**ile-1 (ERGIC-53-like protein) in Caenorhabditis elegans**

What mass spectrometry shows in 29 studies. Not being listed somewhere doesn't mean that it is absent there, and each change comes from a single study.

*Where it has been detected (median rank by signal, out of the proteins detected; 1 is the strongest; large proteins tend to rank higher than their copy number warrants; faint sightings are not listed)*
young adult  #700 of 4900 (3 studies, 520 to 1200)
whole body  #800 of 5100 (4 studies, 680 to 980)
intestine  #600 of 2100 (1 study)
whole organism  #960 of 4100 (6 studies, 440 to 1200)
L4 larva  #620 of 1700 (1 study)
whole animal  #1100 of 4700 (4 studies, 550 to 1600)
larva  #960 of 3300 (1 study)
embryo  #780 of 1900 (1 study)
adult worm  #950 of 2100 (1 study)
dauer larva  #1200 of 3100 (1 study)
whole worm  #960 of 1400 (1 study)
gonad  #1700 of 2500 (1 study)

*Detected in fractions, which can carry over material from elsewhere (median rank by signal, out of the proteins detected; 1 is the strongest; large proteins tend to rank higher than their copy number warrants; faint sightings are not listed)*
whole animal, polysomes  #290 of 2900 (1 study)
whole animal, insoluble fraction  #580 of 3900 (1 study)
whole-animal lysate, insoluble fraction  #580 of 2700 (1 study)

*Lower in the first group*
adult day 5 vs adult day 1 [single whole adult Caenorhabditis elegans worms]: 2.1× (n=11)
UV-B (60 mJ/cm2, 6 h) vs mock treatment [whole L1 larvae of Caenorhabditis elegans (wild type N2)]: 1.5× (n=5)
UV-B (60 mJ/cm2, 6 h) vs mock treatment [whole L1 larvae of Caenorhabditis elegans lin-52(n771) mutants]: 1.7× (n=5)
added Sip1 vs no added chaperone [insoluble fraction of lysate from non-synchronized hsp-17 deletion Caenorhabditis elegans heated at 37 °C]: 1.6× (n=4)
day 5 vs day 1 of adulthood, wild type [whole adult C. elegans worms]: 1.6× (n=4)
day 15 vs day 1 of adulthood, wild type [whole adult C. elegans worms]: 1.8× (n=4)

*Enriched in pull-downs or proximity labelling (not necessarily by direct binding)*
ATG-18::GFP pull-down in wild-type vs N2 without GFP [anti-GFP pull-downs from adult Caenorhabditis elegans]: quantified only in ATG-18 wild-type (n=3)
SUTU-7::TurboID pull-down vs rab-3 promoter TurboID control pull-down [streptavidin pull-downs from whole-worm lysates of Caenorhabditis elegans]: 17× (n=3)
SUTU-7::TurboID pull-down in maco-1 mutant vs SEC-61.B TurboID control [streptavidin pull-downs of biotinylated proteins from whole L4/young adult Caenorhabditis elegans MP3 strain]: 2× (n=3)

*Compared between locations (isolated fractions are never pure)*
gonad vs intestine, single-worm tissue [Caenorhabditis elegans]: 17× lower (n=6)
gonad vs intestine, tissue pooled from five worms [Caenorhabditis elegans]: 6.6× lower (n=4)
gonad vs intestine [Caenorhabditis elegans]: 11× lower (n=3)